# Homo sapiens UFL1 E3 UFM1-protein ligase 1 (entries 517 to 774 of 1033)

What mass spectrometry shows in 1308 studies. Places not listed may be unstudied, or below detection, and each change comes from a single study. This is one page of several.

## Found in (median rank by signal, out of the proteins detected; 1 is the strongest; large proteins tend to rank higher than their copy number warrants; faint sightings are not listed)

- peripheral blood leukocytes; no. 1500 of 4100 (1 study)
- platelets; no. 1400 of 3500 (4 studies, 1000 to 1800)
- ventricular zone; no. 1200 of 2600 (1 study)
- cerebral organoids; no. 1800 of 5700 (8 studies, middle half 1200 to 2000)
- 3D bone model; no. 1300 of 3300 (1 study)
- choroid plexus organoids; no. 1800 of 6300 (1 study)
- brain; no. 1600 of 4500 (4 studies, 1300 to 2500)
- glioblastoma tumor; no. 1300 of 3100 (1 study)
- SK-BR-3 cells; no. 1800 of 5700 (2 studies, 890 to 2600)
- duodenum; no. 850 of 1300 (2 studies, 720 to 990)
- cerebral cortex; no. 1800 of 5600 (3 studies, 1800 to 1900)
- astrocytes; no. 1500 of 4000 (3 studies, 770 to 1500)
- left ventricle myocardium; no. 1200 of 2700 (2 studies, 1100 to 1300)
- brain organoids (Homo sapiens with Oropouche virus); no. 1700 of 5200 (1 study)
- skeletal muscle; no. 1400 of 3700 (6 studies, 1000 to 3000)
- gastric tumor stroma; no. 930 of 1500 (1 study)
- liver microtissues; no. 850 of 1300 (1 study)
- paraganglioma; no. 1400 of 3500 (1 study)
- BxPC-3 cells; no. 1400 of 3300 (3 studies, 1400 to 1600)
- pancreatic stellate cells; no. 1500 of 4200 (1 study)
- brown adipocytes; no. 1300 of 3100 (1 study)
- SCC-25 cells; no. 1400 of 3300 (1 study)
- bile duct; no. 1600 of 4600 (1 study)
- lung endothelial cells; no. 2200 of 8500 (1 study)
- IMR-90 cells; no. 2100 of 7500 (1 study)
- telencephalic organoids; no. 1800 of 5900 (1 study)
- JeKo-1 cells; no. 1800 of 5500 (1 study)
- U937 cells; no. 1800 of 5400 (6 studies, 750 to 2700)
- middle temporal gyrus; no. 1400 of 3200 (1 study)
- iPSC-derived midbrain dopaminergic neurons; no. 2000 of 6800 (2 studies, 1900 to 2100)
- brain endothelial cells; no. 2200 of 8500 (1 study)
- decidua; no. 1000 of 1900 (1 study)
- left atrial appendage; no. 1100 of 2200 (1 study)
- urinary bladder; no. 1300 of 3100 (2 studies, 810 to 1900)
- A2780 cells; no. 2100 of 7300 (3 studies, 2000 to 2600)
- thyroid; no. 1100 of 2200 (1 study)
- ovary; no. 1500 of 3600 (2 studies, 1400 to 1500)
- blood neutrophils; no. 1500 of 4000 (7 studies, 650 to 2200)
- OMM2.3 cells; no. 1400 of 3300 (1 study)
- Kasumi-1 cells; no. 1600 of 4500 (3 studies, 1400 to 1800)
- sensorimotor cortex; no. 1400 of 3200 (1 study)
- HUVEC-CS cells; no. 1900 of 5900 (1 study)
- esophageal epithelium; no. 1200 of 2500 (1 study)
- A549 cells (Homo sapiens with Severe acute respiratory syndrome coronavirus 2); no. 1700 of 4500 (3 studies, 660 to 2100)
- monocyte-derived mature dendritic cells; no. 1500 of 3900 (1 study)
- RD cells (Homo sapiens with Enterovirus A71); no. 1300 of 2600 (1 study)
- HEK293T cells; no. 1800 of 5400 (41 studies, middle half 1400 to 2200)
- kidney endothelial cells; no. 2300 of 8500 (1 study)
- olfactory bulb; no. 1400 of 3000 (2 studies, 1300 to 1400)
- K562 cells; no. 1900 of 6100 (21 studies, middle half 1500 to 2200)
- BPH1 cells; no. 990 of 1600 (1 study)
- BT12 cells; no. 1200 of 2400 (1 study)
- NIH:OVCAR-3 cells; no. 1700 of 4900 (1 study)
- A549-ACE2 cells (Homo sapiens with Severe acute respiratory syndrome coronavirus 2); no. 1900 of 5700 (3 studies, 1200 to 3100)
- muscle-tendon tissue; no. 1400 of 3000 (1 study)
- MFM223 and MDA-MB-231 cells; no. 2100 of 6900 (1 study)
- KGN cells; no. 1600 of 4100 (3 studies, 1100 to 2000)
- cerebellum; no. 1500 of 3700 (3 studies, 1400 to 2700)
- CD8+ T cells; no. 1300 of 2600 (3 studies, 1300 to 1400)
- A549-ACE2 cells; no. 1900 of 5700 (3 studies, 1200 to 3200)
- RCC4 cells; no. 2000 of 6300 (1 study)
- SEM cells; no. 2300 of 8100 (1 study)
- CuFi-5 cells; no. 1500 of 3700 (1 study)
- C3A cells; no. 1500 of 3400 (1 study)
- NUGC cells; no. 1200 of 2200 (1 study)
- keratinocytes; no. 1600 of 4100 (6 studies, 660 to 1800)
- THP-1 cells (Homo sapiens with Mycobacterium marinum); no. 1400 of 3100 (1 study)
- exocrine pancreas parenchyma; no. 1300 of 2500 (1 study)
- cardiac organoids; no. 1900 of 5200 (2 studies, 1800 to 1900)
- HEL cells; no. 1900 of 5500 (1 study)
- SGBS preadipocytes; no. 1300 of 2600 (1 study)
- EA.hy926 cells; no. 2300 of 7900 (2 studies, 1900 to 2700)
- sperm; no. 1700 of 4500 (6 studies, 860 to 2900)
- trophectoderm-like cells; no. 2400 of 8600 (1 study)
- breast cell lines; no. 1300 of 2300 (1 study)
- 2-cell embryo; no. 2000 of 6100 (1 study)
- pancreatic tumor stroma; no. 1100 of 1900 (1 study)
- HK-2 cells (Homo sapiens with Severe acute respiratory syndrome coronavirus 2); no. 1700 of 4300 (1 study)
- AsPC-1 cells; no. 1700 of 4000 (3 studies, 1200 to 1800)
- foreskin fibroblasts; no. 1400 of 3000 (3 studies, 560 to 1700)
- neutrophils; no. 1400 of 2900 (5 studies, 990 to 2200)
- NB4 cells; no. 1800 of 4900 (2 studies, 1600 to 2100)
- HD-MB03 cells; no. 1700 of 4300 (2 studies, 1600 to 1800)
- visceral adipose tissue; no. 1300 of 2400 (2 studies, 1200 to 1400)
- left ventricle; no. 1900 of 5000 (5 studies, 1400 to 2400)
- seminal vesicle; no. 1100 of 1800 (1 study)
- glioblastoma stem cells; no. 1400 of 2900 (2 studies, 570 to 2300)
- iPSC-derived dopaminergic neurons; no. 2500 of 8800 (1 study)
- BT40 cells; no. 1800 of 4600 (1 study)
- stratum corneum; no. 1600 of 3500 (1 study)
- Hs 766T cells; no. 1300 of 2400 (2 studies)
- monocyte-derived mature dendritic cells (Homo sapiens with Human alphaherpesvirus 2); no. 1700 of 3900 (1 study)
- pelvis bone marrow; no. 2000 of 5500 (1 study)
- BLM cells; no. 2400 of 7700 (1 study)
- bone marrow mesenchymal progenitor cells; no. 1600 of 3500 (1 study)
- H4 cells; no. 1900 of 5100 (1 study)
- Panc-1 cells; no. 2200 of 6600 (5 studies, 1100 to 2300)
- SQ20B cells; no. 1500 of 3200 (1 study)
- NCI-H838 cells; no. 1500 of 3100 (1 study)
- LNCaP-abl cells; no. 1200 of 1900 (1 study)
- low-grade serous ovarian carcinoma cell lines; no. 2000 of 5500 (1 study)
- epithelial cells; no. 1500 of 2900 (1 study)
- heart; no. 1800 of 4200 (3 studies, 1700 to 2500)
- EGI-1 cells; no. 2100 of 5800 (1 study)
- HGEK-16 gingival keratinocytes (Homo sapiens with Aggregatibacter actinomycetemcomitans); no. 1600 of 3300 (1 study)
- pluripotent stem cell-derived neurons; no. 1800 of 4100 (1 study)
- H1792 cells; no. 1500 of 2900 (1 study)
- C1R cells; no. 1300 of 2200 (1 study)
- SK-N-SH cells (Homo sapiens with Severe acute respiratory syndrome coronavirus 2); no. 1900 of 4600 (1 study)
- JSQ-3 cells; no. 1600 of 3300 (1 study)
- right ventricle myocardium; no. 1400 of 2600 (1 study)
- HGEK-16 gingival keratinocytes (Homo sapiens with Aggregatibacter aphrophilus with Aggregatibacter actinomycetemcomitans); no. 1600 of 3300 (1 study)
- UPMD2 cells; no. 1600 of 3200 (1 study)
- hippocampal graft (Homo sapiens with Mus musculus); no. 2400 of 7600 (1 study)
- monocytes; no. 1500 of 2900 (4 studies, 940 to 1700)
- OVCAR-8 cells; no. 2200 of 6300 (2 studies, 1600 to 2900)
- EBC-1 cells; no. 2000 of 5000 (2 studies, 1800 to 2200)
- AC16 cells; no. 2300 of 6500 (2 studies, 2200 to 2300)
- OVSAHO cells; no. 2000 of 5000 (1 study)
- lung alveoli; no. 1200 of 1700 (1 study)
- SF188 cells; no. 1500 of 2800 (1 study)
- HT-1080 cells; no. 2000 of 5000 (5 studies, 800 to 2400)
- appendix; no. 1300 of 2000 (1 study)
- mature monocyte-derived dendritic cells (Homo sapiens with human herpesvirus 1); no. 1700 of 3800 (1 study)
- ascending colon; no. 1300 of 2300 (1 study)
- skull; no. 1800 of 4200 (2 studies, 1700 to 1900)
- UPMM3 cells; no. 1600 of 3200 (1 study)
- iPSC-derived podocytes; no. 1700 of 3400 (1 study)
- HEK293A cells; no. 1900 of 4400 (1 study)
- umbilical cord blood; no. 1300 of 2200 (1 study)
- MelJuSo cells; no. 2300 of 6700 (1 study)
- CD8+ T cell clones; no. 1500 of 2800 (1 study)
- SW480 and SW620 cells; no. 1700 of 3700 (1 study)
- LS174T cells; no. 2000 of 4700 (2 studies, 1700 to 2300)
- tumor-associated macrophages; no. 2000 of 4700 (2 studies, 1400 to 2600)
- colon cancer cells; no. 2300 of 6100 (1 study)
- induced regulatory T cells; no. 1700 of 3500 (1 study)
- hippocampus; no. 2000 of 4700 (2 studies, 1800 to 2100)
- naive pluripotent stem cells; no. 1900 of 4300 (1 study)
- tonsil; no. 1700 of 3600 (2 studies, 1500 to 2000)
- CA1 region of hippocampus; no. 2100 of 5300 (1 study)
- NCI-H292 cells; no. 1300 of 2000 (1 study)
- HGEK-16 gingival keratinocytes (Homo sapiens with Aggregatibacter aphrophilus); no. 1700 of 3300 (1 study)
- SCaBER cells; no. 2200 of 5400 (1 study)
- sonicate fluid; no. 1500 of 2700 (1 study)
- SK-MEL-147 cells; no. 2600 of 8000 (1 study)
- substantia nigra; no. 2100 of 5000 (2 studies, 1700 to 2500)
- pheochromocytoma cells; no. 1800 of 3600 (1 study)
- OCI-AML3 cells; no. 1900 of 4300 (3 studies, 1500 to 2800)
- MD55A3 cells; no. 2600 of 7700 (1 study)
- air-liquid interface bronchial epithelial cultures (Homo sapiens with Rhinovirus C); no. 1300 of 1900 (1 study)
- skeletal muscle fibers; no. 1500 of 2400 (2 studies, 1400 to 1600)
- SK-MEL-239 cells; no. 2000 of 4700 (1 study)
- spleen; no. 1700 of 3200 (1 study)
- IGROV1 cells; no. 2200 of 5200 (1 study)
- lymph node; no. 1300 of 2000 (1 study)
- SK-N-SH cells (Homo sapiens with West Nile virus); no. 1700 of 3200 (1 study)
- interventricular septum; no. 2200 of 5400 (1 study)
- KURAMOCHI cells; no. 2200 of 5100 (1 study)
- LPS141 cells; no. 2500 of 6600 (1 study)
- imBMEP-A cells; no. 1800 of 3500 (1 study)
- SK-N-SH cells (Homo sapiens with Japanese encephalitis virus); no. 1700 of 3200 (1 study)
- SET-2 cells; no. 2300 of 5900 (1 study)
- amnion; no. 1400 of 2100 (1 study)
- femoral artery; no. 1800 of 3600 (1 study)
- colon submucosa/wall; no. 1700 of 3000 (1 study)
- skull bone marrow; no. 2000 of 4300 (1 study)
- H9 embryonic stem cells; no. 2100 of 4600 (1 study)
- amniotic fluid cells; no. 1600 of 2700 (1 study)
- hematopoietic stem cells; no. 1800 of 3500 (1 study)
- SK-N-SH cells; no. 1800 of 3300 (1 study)
- MEG-01 cells; no. 2700 of 7300 (2 studies, 1800 to 3500)
- frontal cortex; no. 2000 of 4100 (3 studies, 1900 to 3100)
- HGEK-16 gingival keratinocytes; no. 1700 of 3100 (1 study)
- right atrial appendage; no. 2000 of 3900 (1 study)
- H460 cells; no. 2200 of 4800 (2 studies, 2000 to 2400)
- sputum; no. 1600 of 2600 (1 study)
- kidney organoids; no. 2000 of 3800 (2 studies, 1700 to 2200)
- CaOV3 cells; no. 2200 of 5000 (1 study)
- cortical plate; no. 1600 of 2600 (1 study)
- MO3.13 cells; no. 1800 of 3200 (1 study)
- activated CD4+ T cells; no. 1900 of 3400 (1 study)
- pluripotent stem cells; no. 2400 of 5600 (1 study)
- premotor cortex; no. 1900 of 3700 (1 study)
- Caki-2 cells; no. 1800 of 3300 (1 study)
- myocardium; no. 1700 of 2800 (1 study)
- stem cell-derived islets; no. 2200 of 4700 (1 study)
- neuroblastoma cells; no. 2000 of 3800 (1 study)
- entorhinal cortex; no. 2200 of 4800 (1 study)
- DU145 cells; no. 2600 of 6200 (2 studies, 1700 to 3400)
- mature monocyte-derived dendritic cells (Homo sapiens with human herpesvirus 2); no. 2000 of 3800 (1 study)
- H1688 cells; no. 1500 of 2200 (1 study)
- OMM2.5 cells; no. 1900 of 3400 (1 study)
- OCI cells; no. 1800 of 2900 (1 study)
- Huh7 xenograft tumor (Homo sapiens with Mus musculus); no. 2200 of 4400 (1 study)
- MAST109 cells; no. 3100 of 8700 (1 study)
- LOUCY cells; no. 2000 of 3600 (1 study)
- high-grade glioma; no. 1900 of 3500 (2 studies, 1500 to 2400)
- AC16 cells (Homo sapiens with Severe acute respiratory syndrome coronavirus 2); no. 2200 of 4400 (1 study)
- cytotrophoblast progenitor cells; no. 1800 of 2900 (1 study)
- perirhinal cortex; no. 2300 of 4900 (1 study)
- 2102Ep cells; no. 1900 of 3200 (1 study)
- thrombus; no. 1600 of 2300 (1 study)
- iPSC-derived cardiomyocyte differentiation culture; no. 2200 of 4400 (1 study)
- infrarenal aorta; no. 1600 of 2300 (1 study)
- hTERT-BJ-5ta fibroblasts; no. 1600 of 2300 (1 study)
- HPB-ALL cells; no. 1900 of 3200 (1 study)
- HFF-1 cells (Homo sapiens with Monkeypox virus); no. 1900 of 3000 (1 study)
- BeWo b30 cells; no. 2100 of 4000 (1 study)
- Mast97 cells; no. 3200 of 8700 (1 study)
- HSC-6 cells; no. 1900 of 3200 (1 study)
- patient-derived glioblastoma cells; no. 2200 of 4100 (1 study)
- CCRF-CEM cells; no. 2100 of 3600 (1 study)
- SK-MEL-2 cells; no. 2800 of 6600 (1 study)
- endometrium; no. 2200 of 4000 (1 study)
- CHME3 cells; no. 2100 of 3800 (1 study)
- Caki-1 cells; no. 1800 of 2800 (2 studies, 1500 to 2200)
- P12-ICHIKAWA cells; no. 2000 of 3300 (1 study)
- neural stem cell spheroids; no. 1800 of 2600 (1 study)
- HK-2 cells; no. 2400 of 4600 (2 studies, 2300 to 2400)
- anus; no. 1800 of 2600 (1 study)
- H4 neuroglioma cells; no. 2100 of 3500 (1 study)
- iPSC-derived neurons; no. 2900 of 6800 (6 studies, 1100 to 3700)
- mammary epithelial and breast cancer cell lines; no. 2300 of 4300 (1 study)
- ChiPS4 cells; no. 2200 of 3900 (1 study)
- KCNR cells; no. 3400 of 8700 (1 study)
- SK-HEP-1 cells; no. 2200 of 3600 (1 study)
- NCI-H2030 cells; no. 2700 of 5600 (2 studies, 2500 to 2900)
- tear fluid; no. 2100 of 3200 (2 studies)
- pancreatic cancer cell lines; no. 2200 of 3500 (1 study)
- ALL-SIL cells; no. 2100 of 3300 (1 study)
- teratoma; no. 2100 of 3400 (1 study)
- blastocyst; no. 2800 of 5800 (1 study)
- germinal vesicle oocytes; no. 2900 of 6000 (1 study)
- NCI-H1650 cells; no. 2100 of 3300 (1 study)
- KARPAS-45 cells; no. 2100 of 3400 (1 study)
- A375 cells; no. 2900 of 6000 (12 studies, middle half 2600 to 3300)
- blood; no. 2200 of 3400 (1 study)
- parietal cortex; no. 2300 of 3700 (1 study)
- temporal artery; no. 2400 of 4200 (1 study)
- hepatic progenitor cells; no. 2200 of 3400 (1 study)
- HCT-15 cells; no. 2900 of 5900 (2 studies, 1600 to 4200)
- A431/CCKBR cells; no. 2200 of 3500 (1 study)
- UPMM2 cells; no. 2100 of 3000 (1 study)
- ECRF24 cells; no. 2200 of 3300 (1 study)
- NT2-D1 cells; no. 2600 of 4800 (1 study)
- A1847 cells; no. 2500 of 4400 (1 study)
- occipital artery; no. 2500 of 4200 (1 study)
- HMEC-1 cells; no. 2200 of 3300 (1 study)
- soleus muscle; no. 2700 of 4700 (2 studies, 1900 to 3400)
- aortic smooth muscle cells; no. 2800 of 5300 (1 study)
- SeAx cells; no. 2300 of 3500 (1 study)
- cultured adipocytes; no. 3100 of 6000 (1 study)
- bronchoalveolar lavage fluid; no. 2700 of 4600 (1 study)
- LM3 cells; no. 2900 of 5300 (1 study)
- SK-N-BE(2)-C cells; no. 2800 of 4700 (1 study)
- temporal lobe; no. 2500 of 3800 (1 study)
- HMC3 cells; no. 3600 of 8100 (2 studies, 2500 to 4700)